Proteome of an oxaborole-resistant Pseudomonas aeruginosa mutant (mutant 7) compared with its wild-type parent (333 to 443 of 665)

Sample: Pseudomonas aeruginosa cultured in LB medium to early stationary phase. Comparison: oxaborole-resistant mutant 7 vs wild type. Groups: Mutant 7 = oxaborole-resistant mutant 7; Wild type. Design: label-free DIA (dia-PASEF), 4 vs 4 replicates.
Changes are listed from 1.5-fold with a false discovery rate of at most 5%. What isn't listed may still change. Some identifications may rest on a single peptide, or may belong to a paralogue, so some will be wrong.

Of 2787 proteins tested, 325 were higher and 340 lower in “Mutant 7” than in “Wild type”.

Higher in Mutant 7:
Glutamate synthase domain-containing protein (PA3602): 1.9-fold; Aspartate carbamoyltransferase catalytic subunit (pyrB): 1.9-fold; DUF4354 family protein (PA1934): 1.9-fold; carboxymethylenebutenolidase (PA2682): 1.9-fold; Probable acyl-CoA dehydrogenase (PA0507): 1.9-fold; Sensor histidine kinase GtrS (gtrS): 1.9-fold; Alpha-1,6-rhamnosyltransferase MigA (migA): 1.9-fold; Cytochrome c-type biogenesis protein CcmE (ccmE): 1.9-fold; Acyl-CoA thioesterase (PA3130): 1.9-fold; NAD(P)H-dependent FMN reductase PA1204 (PA1204): 1.9-fold; NRDE family protein (PA0339): 1.9-fold; Endonuclease/exonuclease/phosphatase domain-containing protein (PA3958): 1.9-fold; Large ribosomal subunit protein uL16 (rplP): 1.9-fold; Probable 2-hydroxyacid dehydrogenase (PA1296): 1.9-fold; Acireductone dioxygenase (mtnD): 1.9-fold.
Probable glutathione S-transferase (PA1890): 1.9-fold; Type II secretion system protein N (xcpP): 1.9-fold; Glycine cleavage system H protein 1 (gcvH1): 1.8-fold; Glycerol-3-phosphate dehydrogenase (glpD): 1.8-fold; Triosephosphate isomerase (tpiA): 1.8-fold; LemA family protein (PA0537): 1.8-fold; Biotin carboxyl carrier protein of acetyl-CoA carboxylase (accB): 1.8-fold; Probable transcriptional regulator (PA1315): 1.8-fold; Bacterioferritin (PA4880): 1.8-fold; Bifunctional ligase/repressor BirA (birA): 1.8-fold; Lipoyl synthase (lipA): 1.8-fold; Cyclic di-GMP-binding protein PA4395 (PA4395): 1.8-fold; Strictosidine synthase conserved region domain-containing protein (PA1293): 1.8-fold; UDP-glucose:(Heptosyl) LPS alpha 1,3-glucosyltransferase WaaG (waaG): 1.8-fold; Cytochrome c-type biogenesis protein CcmF (ccmF): 1.8-fold.
L-serine dehydratase (sdaA): 1.8-fold; Probable bacteriophage protein (PA0622): 1.8-fold; Ribonucleoside-diphosphate reductase subunit beta (nrdB): 1.8-fold; Peptidyl-prolyl cis-trans isomerase (PA3262): 1.8-fold; NalD (nalD): 1.8-fold; 3-octaprenyl-4-hydroxybenzoate carboxy-lyase (ubiD): 1.8-fold; Radical SAM core domain-containing protein (PA2956): 1.8-fold; Probable short chain dehydrogenase (PA0117): 1.8-fold; Solute-binding protein family 3/N-terminal domain-containing protein (PA2902): 1.8-fold; Ribosomal RNA small subunit methyltransferase A (rsmA): 1.8-fold; Probable transcriptional regulator (PA2010): 1.8-fold; Formate dehydrogenase iron-sulfur subunit (fdnH): 1.8-fold; Glutaredoxin (PA3533): 1.7-fold; Probable sodium/hydrogen antiporter (PA3660): 1.7-fold; Flagellar protein FliT (PA1096): 1.7-fold.
Imelysin-like domain-containing protein (PA4372): 1.7-fold; Lipoprotein (PA1641): 1.7-fold; Cytochrome b561 bacterial/Ni-hydrogenase domain-containing protein (PA3575): 1.7-fold; Xanthine phosphoribosyltransferase (xpt): 1.7-fold; DUF1631 domain-containing protein (PA4523): 1.7-fold; Two-component response regulator CbrB (cbrB): 1.7-fold; Homoserine kinase (thrB): 1.7-fold; TIGR01459 family HAD-type hydrolase (PA3886): 1.7-fold; Peptidoglycan-associated lipoprotein (pal): 1.7-fold; Probable transcriptional regulator (PA1759): 1.7-fold; Flagellar protein FliO (fliO): 1.7-fold.

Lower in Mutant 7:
Probable ATP-binding component of ABC transporter (PA2329): 2-fold; Cell division coordinator CpoB (cpoB): 2-fold; Methyl-accepting chemotaxis protein McpB (mcpB): 2-fold; ABC transporter substrate-binding protein (PA2328): 2-fold; Biotin carboxyl carrier protein of acetyl-CoA carboxylase (PA0493): 2-fold; Xanthine dehydrogenase (xdhA): 2-fold; 2-heptyl-4(1H)-quinolone synthase subunit PqsC (pqsC): 2-fold; Solute-binding protein family 3/N-terminal domain-containing protein (PA3445): 2-fold; MAPEG family protein (PA0540): 2-fold; HTH gntR-type domain-containing protein (PA4132): 2-fold; Carbamoyl phosphate synthase small chain (carA): 2-fold; Probable Resistance-Nodulation-Cell Division (RND) efflux transporter (PA3676): 2-fold; Protein-glutamine gamma-glutamyltransferase-like C-terminal domain-containing protein (PA4320): 2-fold; Methylmalonate-semialdehyde dehydrogenase [acylating] (mmsA): 2-fold.
DNA-binding dual transcriptional regulator OmpR (amgR): 2-fold; S-adenosylmethionine synthase (metK): 2-fold; 5-methylphenazine-1-carboxylate 1-monooxygenase (phzS): 2-fold; Aminopeptidase (PA4642): 2-fold; DUF4142 domain-containing protein (PA2134): 2-fold; 3-oxoadipate CoA-transferase (dhcB): 2-fold; 3-isopropylmalate dehydratase (PA3289): 2-fold; Glycosyltransferase WbpX (wbpX): 2-fold; 3-hydroxyisobutyrate dehydrogenase (mmsB): 2-fold; 2-heptyl-4(1H)-quinolone synthase subunit PqsB (pqsB): 2-fold; Protein nucleotidyltransferase YdiU (ydiU): 2-fold; Amidohydrolase 3 domain-containing protein (PA2448): 1.9-fold; Chloroperoxidase (cpo): 1.9-fold; Biotin synthase (bioB): 1.9-fold.
Probable non-ribosomal peptide synthetase (PA3327): 1.9-fold; Uncharacterized protein (PA5220): 1.9-fold; Fe2OG dioxygenase domain-containing protein (PA1894): 1.9-fold; Hydrogen cyanide synthase subunit HcnC (hcnC): 1.9-fold; Probable transcriptional regulator (PA0243): 1.9-fold; Probable two-component response regulator (PA1335): 1.9-fold; Hydrogen cyanide synthase subunit HcnB (hcnB): 1.9-fold; Dihydrolipoyl dehydrogenase 3 (lpd3): 1.9-fold; Cardiolipin synthase A (clsA): 1.9-fold; D-ribose/D-allose-binding protein (rbsB): 1.9-fold; Arginine ABC transporter permease protein ArtM (PA5155): 1.9-fold; Chromosome partitioning protein ParB (PA4384): 1.9-fold; protein-serine/threonine phosphatase (pppA): 1.9-fold; Type VI secretion system sheath protein TssC1 (tssC1): 1.9-fold.
Probable transcriptional regulator (PA0236): 1.9-fold; Probable secretion protein (PA1877): 1.9-fold; Putative esterase PA1618 (PA1618): 1.9-fold; Uncharacterized protein (PA5381): 1.9-fold; SpoVR family protein (PA0586): 1.9-fold; Probable two-component response regulator (PA0601): 1.9-fold; Uncharacterized protein PA3922 (PA3922): 1.9-fold; AAA family ATPase (PA2875): 1.9-fold; Extracelullar DNA degradation protein, EddA (eddA): 1.9-fold; OmpA-like domain-containing protein (PA0078): 1.9-fold; maltose alpha-D-glucosyltransferase (PA2152): 1.9-fold; Ribosome-binding factor A (rbfA): 1.9-fold; Phosphate regulon sensor protein PhoR (phoR): 1.8-fold.